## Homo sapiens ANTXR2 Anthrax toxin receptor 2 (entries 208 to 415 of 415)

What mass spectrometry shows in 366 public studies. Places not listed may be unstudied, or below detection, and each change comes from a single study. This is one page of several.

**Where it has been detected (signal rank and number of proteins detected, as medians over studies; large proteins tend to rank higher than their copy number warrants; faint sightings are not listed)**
* LS180 cells	#6100 of 11000 (1 study)
* osteosarcoma cells	#4900 of 7100 (1 study)
* HEK293 cells	#5500 of 8900 (3 studies, 5300 to 5600)
* liver endothelial cells	#5400 of 8400 (1 study)
* NCI-H1975 cells	#5300 of 7900 (1 study)
* iPSC-derived neuronal cells	#5200 of 7600 (1 study)
* aortic endothelial cells	#5600 of 8600 (1 study)
* COR-L24 cells	#5500 of 8500 (1 study)
* urothelial cells (Homo sapiens with BK polyomavirus)	#5200 of 7500 (1 study)
* MCF7 cells	#5600 of 8600 (1 study)
* pancreatic tumor	#5500 of 8200 (2 studies, 5300 to 5700)
* endothelial colony forming cells	#5600 of 8300 (1 study)
* A549 cells	#6000 of 8800 (2 studies, 5600 to 6400)
* kidney endothelial cells	#5900 of 8500 (1 study)
* NCI-H929 cells	#5900 of 8500 (1 study)
* head and neck squamous cell carcinoma tumor	#6200 of 9200 (1 study)
* iPSC-derived macrophages	#6400 of 9100 (1 study)
* lung	#6700 of 9800 (2 studies, 6100 to 7200)

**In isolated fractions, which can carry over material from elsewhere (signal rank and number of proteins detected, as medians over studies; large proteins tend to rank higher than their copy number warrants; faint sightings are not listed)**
* MIA PaCa-2 cells, cell surface	#74 of 1300 (1 study)
* pancreatic stellate cells, cell surface	#150 of 1800 (1 study)
* MDA-MB-231 cells, cell surface	#110 of 450 (1 study)
* myoblasts, membranes	#280 of 3000 (1 study)
* HFFF-TERT fibroblasts, cell surface	#230 of 1900 (2 studies, 210 to 240)
* TOM-1 cells, cell surface	#250 of 2300 (1 study)
* monocytes, cell surface	#130 of 500 (1 study)
* MRC-5 cells, membranes	#450 of 2800 (1 study)
* PANC-1 cells, cell surface	#360 of 1400 (1 study)
* SUP-B15 cells, cell surface	#520 of 2300 (1 study)
* MDA-MB-231 cells, extracellular vesicles	#420 of 1500 (2 studies, 320 to 530)
* vascular smooth muscle cells, extracellular vesicles	#690 of 3900 (1 study)
* PANC-1 cells, extracellular vesicles	#580 of 2500 (1 study)
* HF-TERT fibroblasts, cell surface (Homo sapiens with human cytomegalovirus)	#480 of 1700 (1 study)
* NGP cells, plasma membrane	#890 of 5500 (1 study)
* SH-SY5Y cells, cell surface	#650 of 2300 (1 study)
* NBL-S cells, plasma membrane	#980 of 4800 (1 study)
* IMR-5 cells, plasma membrane	#1000 of 4500 (1 study)
* MOLM-14 cells, extracellular vesicles	#820 of 2800 (1 study)
* plasma cells, cell surface	#1000 of 3500 (1 study)
* NLF cells, plasma membrane	#1200 of 4300 (1 study)
* engineered vascular tissue, soluble extract	#1600 of 8100 (1 study)
* SH-SY5Y cells, plasma membrane	#1300 of 4600 (1 study)
* fibroblasts, organelles (Homo sapiens with Murine respirovirus)	#1700 of 6700 (1 study)
* IMR-90 cells, soluble fraction	#1800 of 7100 (1 study)
* IMR-90 cells, insoluble fraction	#1900 of 7300 (1 study)
* engineered vascular tissue, ECM-enriched extract (guanidine)	#2200 of 7800 (1 study)

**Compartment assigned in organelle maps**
* plasma membrane	MRC-5 cells, fibroblasts, HFFF2 cells, SGBS adipocytes

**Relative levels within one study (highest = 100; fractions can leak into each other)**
* autonomic ganglia cancer cell lines 100, pleura cancer cell lines 66, thyroid cancer cells 57, pancreas cancer cell lines 36, down to esophagus cancer cell lines 6
* BT-549 cells 100, HCC1569 cells 39, HCC1954 cells 36, HCC70 cells 36, down to SK-BR-3 cells 21
* BT-549 cells 100, MDA-MB-231 cells 85, HCC1937 cells 29, SUM185PE cells 27, down to MDA-MB-453 cells 21
* hepatic stellate cells 100, Kupffer cells 18, liver sinusoidal endothelial cells 13, hepatocytes 12
* foreskin fibroblasts 100, embryoid bodies 36, induced pluripotent stem cells 20
* RKO cells 100, HT-29 cells 35, induced pluripotent stem cells 19
* foreskin fibroblasts 100, embryoid bodies 36, embryonic stem cells 16
* foreskin fibroblasts 100, embryoid bodies 33, embryonic stem cells 18
* TOM-1 cells cell surface 100, SUP-B15 cells cell surface 26, SEM cells cell surface 7, KOPN-8 cells cell surface 7, down to RS4;11 cells cell surface 1
* TALL-104 cells 100, 697 cells 76, PEER cells 75, SUP-B15 cells 75, down to MN-60 cells 13
* SU.86.86 cells 100, COR-L24 cells 46, TT cells 16
* iPSC-derived endothelial cells 100, HUVEC 60, induced pluripotent stem cells 6
* fractions of trophectoderm stem cells: extracellular vesicles 100, nanovesicles 28, whole 21
* SK-N-AS cells 100, HEK293T cells 53, Jurkat cells 51, CAL-33 cells 44
* RPE1 cells 100, U2OS cells 15, HEK293T cells 8, HCT116 cells 6
* K562 cells 100, LPS141 cells 40, SK-MEL-147 cells 39, BLM cells 39, down to Jurkat cells 29
* AsPC-1 cells 100, HPAC cells 64, MIA PaCa-2 cells 38, PANC-1 cells 12, down to SW1990 cells 11
* astrocytes 100, GIN31 cells 87, GIN8 cells 34
* astrocytes membranes 100, GIN31 cells membranes 70, GIN8 cells membranes 54, GIN28 cells membranes 15
* fractions of neural stem cells: nucleus 100, whole 52, cytosol 37
* MDA-MB-231 cells 100, BT-549 cells 44, MCF10A cells 1
* fractions of MDA-MB-231 cells: motile vesicles 100, blebbisomes 68, small extracellular vesicles 48, large extracellular vesicles 43

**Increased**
* long-term zinc treatment vs untreated, in human 22Rv1 prostate cancer cells: 2.6x (n=3)
* TGS1 knockdown vs control shRNA, in human acute myeloid leukaemia cells: 2.5x (n=3)
* osteogenic induction for 14 days vs growth medium (day 0), mock control cells, in human ASC/TERT1 adipose-derived mesenchymal stem cells carrying an empty vector: 1.8x (n=3)
* 3 months postpartum vs third trimester of pregnancy, in serum from mothers in a mother-infant cohort: 2x (n=22)
* SARS-CoV-2 infection vs mock, both vehicle-treated, in primary normal human bronchial epithelial cells (NHBE) grown in culture: 2.1x (n=6)
* BT-549 triple-negative breast cancer cells vs non-tumorigenic MCF-10A cells, in human BT-549 breast cancer cells vs human MCF-10A breast epithelial cells: 17x (n=9)
* 1% O2 vs 20% O2 for 7 days, in primary human coronary artery endothelial cells cultured for 7 days: 2.3x (n=5)
* Torin plus ATR inhibitor vs Torin alone, in cultured human cells (FamC set): 2x (n=4)
* FBL knockdown vs scrambled control, 48 h, in cultured human cells: 1.7x (n=3)
* FBL knockdown vs scrambled control, 96 h, in cultured human cells: 1.4x (n=3)
* STM METTL3 inhibitor vs DMSO, in cultured human cells: 1.5x (n=4)
* embryoid bodies vs iPSCs, in embryoid bodies differentiated from human hi12 iPSCs vs human hi12 induced pluripotent stem cells: 1.7x (n=3)
* embryoid body differentiation vs undifferentiated stem cells, in embryoid bodies differentiated from human HS980 embryonic stem cells vs human HS980 embryonic stem cells: 1.8x (n=3)
* doxycycline-induced EWSR1-FLI1 knockdown vs untreated, in human EW-7 Ewing sarcoma cells with doxycycline-inducible EWSR1-FLI1 shRNA: 2.6x (n=3)
* HSV-1 infection 48 h vs 0 h, in human gingival fibroblasts cultured in vitro: 1.5x (n=3)
* TM9SF2 knockdown vs non-targeting shRNA control, in human H460 lung cancer cells: 1.7x (n=3)
* chloroquine vs untreated, in human Hap1 cells: 2.8x (n=2)
* TGFB1 (10 ng/mL, 48 h) vs untreated, in human HCCLM3 hepatocellular carcinoma cells: 2.1x (n=3)
* chronic heat stress 39 °C for 1 day vs 37 °C, wild type, in human HEK293T cells: 1.6x (n=3)
* chronic heat stress 39 °C for 4 days vs 37 °C, wild type, in human HEK293T cells: 1.6x (n=3)
* follistatin vs untreated, in human embryonic stem cell-derived skeletal muscle myotubes (GENEA016 line) differentiated in culture: 1.8x (n=3)
* Torin2 (24 h) vs DMSO, in human HMC3 microglial cells: 1.6x (n=3)
* 15 h (M/early G1) vs 0 h after release from palbociclib arrest, in human hTERT-RPE-1 cells synchronised with palbociclib: 1.4x (n=2)
* 10 mM FAC vs untreated, in human Huh7 hepatoma cells: 2x (n=4)
* 10 mM FAC with copper vs untreated, in human Huh7 hepatoma cells: 1.8x (n=4)
* day 1 vs day 0 of neuronal differentiation, in H9 human embryonic stem cells differentiating into induced neurons by NGN2 induction: 1.5x (n=2)
* day 2 vs day 0 of neuronal differentiation, in H9 human embryonic stem cells differentiating into induced neurons by NGN2 induction: 2.1x (n=2)
* day 4 vs day 0 of neuronal differentiation, in H9 human embryonic stem cells differentiating into induced neurons by NGN2 induction: 3.2x (n=2)
* day 6 vs day 0 of neuronal differentiation, in H9 human embryonic stem cells differentiating into induced neurons by NGN2 induction: 4.1x (n=2); this study has 3 more such comparisons
* day 7 of neuronal induction vs undifferentiated iPSCs, in human iPSC-derived cells carrying doxycycline-inducible NGN2, cultured feeder-free: 1.9x (n=3)
* day 14 of neuronal induction vs undifferentiated iPSCs, in human iPSC-derived cells carrying doxycycline-inducible NGN2, cultured feeder-free: 2.7x (n=3)
* day 60 vs day 5 of maturation, cTnC D65A mutant, in human iPSC-derived cardiomyocytes: 33x (n=3)
* iPSC-derived endothelial cells (day 21) vs undifferentiated iPSCs, in human iPSC-derived endothelial cells vs human induced pluripotent stem cells: 17x (n=3)
* day 3 of neuronal differentiation vs undifferentiated iPSCs, in human KOLF2.1J iPSCs differentiated into neurons in culture: 7.3x (n=5)
* day 7 of neuronal differentiation vs undifferentiated iPSCs, in human KOLF2.1J iPSCs differentiated into neurons in culture: 10x (n=5)
* day 10 of neuronal differentiation vs undifferentiated iPSCs, in human KOLF2.1J iPSCs differentiated into neurons in culture: 11x (n=5)
* day 14 of neuronal differentiation vs undifferentiated iPSCs, in human KOLF2.1J iPSCs differentiated into neurons in culture: 7.9x (n=5); this study has 2 more such comparisons
* day 7 of differentiation vs day 0 iPSCs, in human Ff-I01 iPSCs differentiated into hepatocyte-like cells in 2D culture: 1.5x (n=3)
* day 9 of differentiation vs day 0 iPSCs, in human Ff-I01 iPSCs differentiated into hepatocyte-like cells in 2D culture: 2.2x (n=3)
* day 11 of differentiation vs day 0 iPSCs, in human Ff-I01 iPSCs differentiated into hepatocyte-like cells in 2D culture: 3.3x (n=3)
* day 13 of differentiation vs day 0 iPSCs, in human Ff-I01 iPSCs differentiated into hepatocyte-like cells in 2D culture: 6.8x (n=3); this study has 2 more such comparisons
* erdafitinib-resistant vs parental, in human JMSU1 bladder cancer cells: 2.7x (n=3)
* activation for 18 h vs unstimulated, in human Jurkat T cells: quantified only in 18 h (n=3)
* MYLIP knockdown vs non-targeting control, in lysosomes isolated by Lyso-IP from human K562 CRISPRi cells (total lysosomal extract): 1.5x (n=3)
* ATP6V1E1 knockdown vs non-targeting control, in lysosomes isolated by Lyso-IP from human K562 CRISPRi cells (total lysosomal extract): 2.4x (n=3)
* day 15 of differentiation vs day 0, wild type, in human LUHMES cells differentiated towards neurons in culture: 3.1x (n=3)
* A-83-01 vs no inhibitor, both with TGFb, in human LX2 hepatic stellate cells: 1.6x (n=3)
* TGF-β1 (10 days) vs untreated, in human MCF10A cells: 1.8x (n=2)
* long-term estrogen deprivation vs parental regular medium, in human MCF7 breast cancer cells: 6.9x (n=3)
* MDA-MB-231 triple-negative breast cancer cells vs non-tumorigenic MCF-10A cells, in human MDA-MB-231 breast cancer cells vs human MCF-10A breast epithelial cells: 55x (n=9)
* WEHI-092 (10 µM, 24 h) vs DMSO, in human MiaPaCa-2 pancreatic cancer cells: 1.6x (n=5)
* PMA vs untreated, in human MO3.13 oligodendroglial cell line: quantified only in PMA (n=3)
* 100 nM crenolanib vs DMSO control, in extracellular vesicles secreted by human MOLM-14 acute myeloid leukemia cells: 1.6x (n=3)
* 10 nM crenolanib plus 50 nM HPI-1 vs DMSO control, in extracellular vesicles secreted by human MOLM-14 acute myeloid leukemia cells: 1.5x (n=3)
* PC3 prostate cancer cells vs benign RWPE-1 cells, both in MEM, in human PC3 prostate cancer cells vs human RWPE-1 benign prostate epithelial cells: 2.7x (n=3)
* day 3 vs day 0 of neuronal induction, 2D culture, in human ReNcell neural stem cells differentiated into neurons: 1.7x (n=2)
* day 8 vs day 0 of neuronal induction, 2D culture, in human ReNcell neural stem cells differentiated into neurons: 1.6x (n=2)
* day 18 vs day 0 of neuronal induction, 2D culture, in human ReNcell neural stem cells differentiated into neurons: 1.5x (n=2)
* day 8 vs day 0 of neuronal induction, 3D culture, in human ReNcell neural stem cells differentiated into neurons: 1.5x (n=2)
* differentiated vs undifferentiated, wild type, in human SH-SY5Y neuroblastoma cells: 2x (n=3)
* FT671 vs DMSO, undifferentiated, in human SH-SY5Y neuroblastoma cells: 2.8x (n=3)
* retinoic acid then retinoic acid plus TPA in 10% FBS for 6 days vs undifferentiated, in human SH-SY5Y neuroblastoma cells: 2.6x (n=3)
* acidic pH 6.4 vs pH 7.4, both in hypoxia, in human SW1222 colorectal cancer cells: 1.9x (n=3)
* PMA-differentiated M0 macrophages vs undifferentiated THP-1 monocytes, in PMA-differentiated human THP-1 macrophages vs human THP-1 cells: 1.8x (n=3)
* chloroquine vs untreated, in small extracellular vesicles from human triple-negative breast cancer cells: 1.7x (n=3)
* chloroquine vs untreated, both in MAP1LC3B knockout, in small extracellular vesicles from human triple-negative breast cancer cells: 1.8x (n=2)
* prostratin vs untreated, in human U937 promonocytic cells: 1.7x (n=3)
* 1 mM glyoxal (48 h) vs untreated, in primary human umbilical vein endothelial cells (HUVEC): 2.1x (n=4)
* 100 mM ethanol for 48 h vs untreated, in human VL-17A cells (HepG2 derivative overexpressing alcohol dehydrogenase and CYP2E1): 2.7x (n=5)

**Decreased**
* adrenocortical tumour vs normal adrenal tissue, in adrenal gland tissue from children: 1.9x (n=32)
* EBV infection (2 days) vs uninfected, in primary B cells isolated from human peripheral blood and cultured: 2.8x (n=3)
* EBV infection (4 days) vs uninfected, in primary B cells isolated from human peripheral blood and cultured: 4.4x (n=3)
* EBV infection (7 days) vs uninfected, in primary B cells isolated from human peripheral blood and cultured: 3.8x (n=3)
* EBV infection (14 days) vs uninfected, in primary B cells isolated from human peripheral blood and cultured: 2.9x (n=3)
* EBV infection (28 days) vs uninfected, in primary B cells isolated from human peripheral blood and cultured: 3.3x (n=3)
* pulmonary arterial hypertension vs healthy control, in blood plasma from adult humans: 1.5x (n=76)
* COVID-19 patients vs healthy controls, in high-abundance-protein-depleted serum from adult humans: 1.5x (n=7)
* first postoperative day vs before surgery, in serum of patients undergoing elective major surgery: 1.6x (n=20)
* triple-negative breast tumor vs matched adjacent non-tumor tissue, in surgically resected breast tissue from patients with triple-negative breast cancer: 2.2x (n=9)
* DZNep vs vehicle, mock-infected, in primary normal human bronchial epithelial cells (NHBE) grown in culture: 1.5x (n=6)
* IFNα2a vs untreated, in cell surface-enriched proteins from primary human CD14+ monocytes cultured overnight: 1.3x (n=5)
* Torin vs DMSO, in cultured human cells (FamC set): 1.4x (n=4)
* rosiglitazone vs solvent control, in adipocytes differentiated in culture from stromal vascular fraction cells of human subcutaneous adipose tissue: 1.6x (n=7)
* hypoxia (1% O2, 1 week) vs normoxia (21% O2), in human HEK293 wild-type cells: 2x (n=3)
* vaccinia virus infection (18 h) vs mock, in human HFFF-TERT fibroblasts, cell-surface glycoprotein enrichment: 1.7x (n=2)
* venetoclax-azacitidine resistant subline vs parental, in human HL-60 acute myeloid leukemia cells: 2.5x (n=4)
* Inflachromene (5 days) vs untreated, in proliferative early-passage human IMR90 lung fibroblasts: 1.9x (n=3)
* DMAG-17 (3 days) vs untreated, in proliferative early-passage human IMR90 lung fibroblasts: 1.9x (n=3)
* iPSC 201B7 vs parental dermal fibroblasts, in human induced pluripotent stem cells 201B7 vs human dermal fibroblasts HDF1388 in culture: quantified only in Fibroblasts (n=3)
* differentiation day 1 (24 h) vs proliferating myoblasts (day -1), in immortalized human KM155C25 skeletal muscle satellite cells: 1.8x (n=3)
* differentiation day 2 (48 h) vs proliferating myoblasts (day -1), in immortalized human KM155C25 skeletal muscle satellite cells: 2.2x (n=3)
* differentiation day 3 (72 h) vs proliferating myoblasts (day -1), in immortalized human KM155C25 skeletal muscle satellite cells: 1.8x (n=3)
* differentiation day 4 (96 h) vs proliferating myoblasts (day -1), in immortalized human KM155C25 skeletal muscle satellite cells: 1.6x (n=3)
* hepatocellular carcinoma tumor vs adjacent non-tumor tissue, in liver tissue from patients with hepatocellular carcinoma: 1.5x (n=124)
* hepatocellular carcinoma vs intrahepatic cholangiocarcinoma on normal liver, in fresh-frozen tumour tissue from patients with liver or bile duct cancers: 5.7x (n=6)
* large cell neuroendocrine carcinoma vs adenocarcinoma, in early-stage non-small cell lung cancer tumours: 1.5x (n=10)
* 25% cell-free amniotic fluid vs serum-free medium alone, in human LX2 hepatic stellate cells: 2x (n=3)
* stimulation (anti-CD3/CD28, IL-12, IL-18, 18 h) vs IL-2 only, in IL-2 expanded human MAIT cells isolated from blood and cultured: 1.9x (n=4)
* Melbourne Medium vs conventional DMEM, both in 2D culture, in human MDA-MB-231 breast cancer cells: 1.7x (n=4)
* IFN-γ (24 h) vs no IFN-γ, both with negative control siRNA, in human NCI-H1944 lung adenocarcinoma cells: 1.5x (n=3)
* IFN-γ (48 h) vs no IFN-γ, both with negative control siRNA, in human NCI-H1944 lung adenocarcinoma cells: 1.4x (n=3)
* RMC-7977 (24 h) vs DMSO, in human PANC-1 pancreatic cancer cells: 3x (n=3)
* RMC-7977 (168 h) vs DMSO, in human PANC-1 pancreatic cancer cells: 2.5x (n=3)
* 5 uM brequinar (24 h) vs DMSO, in human PaTu-8902 pancreatic cancer cells: 1.5x (n=3)
* long-term zinc treatment vs untreated, in human PC-3 prostate cancer cells: 9.1x (n=3)
* compound T (48 h) vs DMSO, in human PC3 cells: 2.3x (n=3)
* JNJ-64619178 plus indisulam (96 h) vs DMSO, in human PSN1 pancreatic cancer cells: 1.7x (n=8)
* palbociclib alone (enlarged) vs palbociclib plus Torin1 for 6 days, in human RPE1 cells arrested in G1 with palbociclib: 1.5x (n=3)
* enlarged cells vs contact-inhibited cells, both in palbociclib for 6 days, in human RPE1 cells arrested in G1 with palbociclib: 1.5x (n=3)
* rosiglitazone vs DMSO (4 days), in in vitro differentiated human SGBS adipocytes: 1.5x (n=4)
* 10 µM TBBPS vs DMSO (4 days), in in vitro differentiated human SGBS adipocytes: 1.6x (n=4)
* MZ1-resistant vs parental, in human SUM159 breast cancer cells: 2x (n=4)
* MVA infection (12 h) vs mock-infected (12 h), in PMA-differentiated human THP-1 macrophages: 1.4x (n=2)
* MVA infection with cytosine arabinoside (12 h) vs mock-infected (12 h), in PMA-differentiated human THP-1 macrophages: 1.5x (n=2)
* DON vs untreated, in human U937 promonocytic cells: 1.3x (n=3)

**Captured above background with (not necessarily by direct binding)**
* mycBirA*-Rab11a vs mycBirA* alone, in streptavidin pull-downs from human A2780 ovarian cancer cells expressing mycBirA*: quantified only in Rab11a (n=4)
* anti-PD-L1 proximity biotinylation pull-down vs IgG1 isotype control, in streptavidin pull-downs of surface proximity-biotinylated proteins from human BLM melanoma cells: 4.4x (n=3)
* wild-type envelope pull-down vs control pull-down, in anti-FLAG pull-downs from human Huh7 cells expressing FLAG-tagged dengue virus envelope protein: quantified only in Huh7 WT E (n=3)
* E273T envelope pull-down vs control pull-down, in anti-FLAG pull-downs from human Huh7 cells expressing FLAG-tagged dengue virus envelope protein: quantified only in Huh7 E273T (n=3)
* Ac4GalNAz-labelled pull-down vs vehicle (DMSO) pull-down, in streptavidin pull-downs of newly synthesized extracellular matrix proteins from human NCI-H358 lung carcinoma cells grown in decellularized rat lung scaffolds: quantified only in scaffold Ac4GalNAz (n=3)
* 3D spheres enriched for cancer stem cells vs adherent 2D culture, in primary high-grade serous ovarian cancer cells derived from patient ascites and cultured ex vivo: 2.1x (n=10)
* surface-biotinylated capture vs control capture, hypoxia, in streptavidin pull-downs from human U87MG glioma cells: quantified only in Surface hypoxia (n=3)
* endocytosed biotinylated capture vs control capture, hypoxia, in streptavidin pull-downs from human U87MG glioma cells: quantified only in Endocytosed hypoxia (n=3)

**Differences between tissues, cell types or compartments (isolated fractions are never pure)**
* membrane/organelle fraction vs cytosol, resting cells, in Homo sapiens CD4+ T cells: 2.3x higher (n=3)
* fibroblasts vs iPSCs, in Homo sapiens: 4.7x higher (n=3)
* foreskin fibroblasts vs H9 embryonic stem cells, in Homo sapiens: 4.5x higher (n=3)
* foreskin fibroblasts vs HS980 embryonic stem cells, in Homo sapiens: 5.4x higher (n=3)
* immortalized HCMEC/D3 cells vs primary HBMVEC, in Homo sapiens: 3.8x lower (n=3)
* hepatic stellate cells vs hepatocytes, in Homo sapiens: 8.1x higher (n=3)
* HUVECs vs iPSCs, in Homo sapiens: 9.5x higher (n=3)
* MoVes vs small EVs, in extracellular vesicles from human MDA-MB-231 breast cancer cells: 2.1x higher (n=3)
* nucleus vs whole cell input, in human neural stem cells: 1.9x higher (n=4)
* nucleus vs cytosol, in human neural stem cells: 2.6x higher (n=4)
* islets vs exocrine tissue, non-pregnant, in Homo sapiens: 2.3x lower (n=6)
* RKO cells vs iPSCs, in Homo sapiens: 4.6x higher (n=3)
* fibroblast-like synoviocytes vs mesenchymal stromal cells, in Homo sapiens: 2.2x higher (n=5)
* extracellular vesicles vs whole cell lysate, in Homo sapiens trophectoderm stem cells: 5.1x higher (n=6)
* whole adipose tissue vs stromal vascular fraction, in Homo sapiens: 1.6x higher (n=7)

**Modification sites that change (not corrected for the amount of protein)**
* S113 and/or T118 and/or Y119 phosphorylation (P58335): USP7 inhibitor (2 h) vs untreated, in human retinal pigment epithelial cells: 1.4x lower (n=3)
* Y380 phosphorylation (P58335): imatinib-resistant ImR vs parental K562, both drug-free, in human K562 chronic myeloid leukemia cells and their imatinib-resistant derivative ImR: 3.3x higher (n=4)